cpz-1 – Cathepsin Z-1, Caenorhabditis elegans

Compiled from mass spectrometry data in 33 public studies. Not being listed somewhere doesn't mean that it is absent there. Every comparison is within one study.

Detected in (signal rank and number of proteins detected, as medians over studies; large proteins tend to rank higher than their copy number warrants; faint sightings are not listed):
dauer larva — no. 330 of 3100 (1 study)
embryo — no. 310 of 1900 (1 study)
whole body — no. 590 of 5100 (9 studies, middle half 370 to 700)
whole animal — no. 600 of 4700 (4 studies, 500 to 750)
L4 larva — no. 710 of 6000 (1 study)
larva — no. 580 of 3300 (1 study)
young adult — no. 740 of 4900 (3 studies, 580 to 1700)
intestine — no. 500 of 2100 (1 study)
adult worm — no. 500 of 2100 (1 study)
gravid adult — no. 640 of 3400 (1 study)
whole organism — no. 710 of 4100 (6 studies, 480 to 1200)
whole worm — no. 720 of 1400 (1 study)
gonad — no. 1100 of 2500 (1 study)

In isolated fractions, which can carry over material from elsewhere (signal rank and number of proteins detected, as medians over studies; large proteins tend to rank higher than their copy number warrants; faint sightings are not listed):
L4 larva, mitochondria — no. 330 of 5900 (1 study)
whole-animal lysate, soluble fraction — no. 700 of 4000 (1 study)
whole-animal lysate, insoluble fraction — no. 590 of 2700 (1 study)
whole animal, polysomes — no. 790 of 2900 (1 study)

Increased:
single whole adult Caenorhabditis elegans worms; adult day 10 vs adult day 1: 3.5x (n=10)
single whole adult Caenorhabditis elegans worms; adult day 5 vs adult day 1: 3.3x (n=11)
polysome fraction of Caenorhabditis elegans; GCN1 mutant vs wild type, young: 1.7x (n=3)
insoluble fraction of lysate from non-synchronized hsp-17 deletion Caenorhabditis elegans heated at 37 °C; added Sip1 vs no added chaperone: 1.6x (n=4)

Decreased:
single whole aged Caenorhabditis elegans worms; mobility class C vs mobility class A: 3x (n=10)
single whole aged Caenorhabditis elegans worms; mobility class C vs mobility class B: 2.5x (n=10)
whole daf-2(e1370) mutant Caenorhabditis elegans larvae; L3 larvae (exiting dauer) vs dauer larvae: 2.4x (n=3)
whole adult C. elegans worms; day 5 vs day 1 of adulthood, wild type: 1.5x (n=4)
whole adult C. elegans worms; day 15 vs day 1 of adulthood, wild type: 1.5x (n=4)
whole adult Caenorhabditis elegans wild-type N2 worms; Pseudomonas aeruginosa PA14 infection vs E. coli OP50 in wild-type worms: 2.6x (n=5)

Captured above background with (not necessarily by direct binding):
anti-GFP immunoprecipitates from extracts of Caenorhabditis elegans embryos; TEBP-2::GFP IP vs untagged N2 IP: 2.4x (n=4, technical repeats)
immunoprecipitates from embryonic extract of Caenorhabditis elegans expressing GFP-tagged SNA-1; GFP-SNA-1 anti-GFP pull-down vs control beads: 2.1x (n=3)
GFP-Trap pull-downs from Caenorhabditis elegans; GCN-1 pull-down vs N2 control: 3.4x (n=3)
TurboID proximity-labelling pull-downs from adult Caenorhabditis elegans; TurboID::NPP-14 pull-down vs TurboID::PIE-1 3'UTR control: 2.5x (n=3)

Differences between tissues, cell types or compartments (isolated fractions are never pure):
Caenorhabditis elegans; gonad vs intestine, single-worm tissue: 5.7x lower (n=6)
Caenorhabditis elegans; gonad vs intestine, tissue pooled from five worms: 5.1x lower (n=4)
Caenorhabditis elegans; gonad vs intestine: 8.3x lower (n=3)